# Haloferax volcanii amyA2 – glycoside hydrolase domain protein

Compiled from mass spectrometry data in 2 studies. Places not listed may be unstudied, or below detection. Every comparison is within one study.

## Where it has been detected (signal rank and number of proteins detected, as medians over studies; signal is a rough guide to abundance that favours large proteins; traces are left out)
cultured cells; rank 920 of 2200 (1 study)

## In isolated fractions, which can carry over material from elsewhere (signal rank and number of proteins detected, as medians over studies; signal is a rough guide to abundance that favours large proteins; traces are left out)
cultured cells, soluble fraction; rank 220 of 2200 (1 study)
cultured cells, membranes; rank 350 of 2200 (1 study)